# Apl (Apollo, isoform B) in Drosophila melanogaster

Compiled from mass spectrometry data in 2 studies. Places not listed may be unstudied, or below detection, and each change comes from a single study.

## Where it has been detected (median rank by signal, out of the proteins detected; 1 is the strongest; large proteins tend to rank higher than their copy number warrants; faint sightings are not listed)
- testis	no. 880 of 5700 (1 study)
- S2 cells (Drosophila melanogaster with Cricket paralysis virus)	no. 860 of 1400 (1 study)
- S2 cells	no. 880 of 1400 (1 study)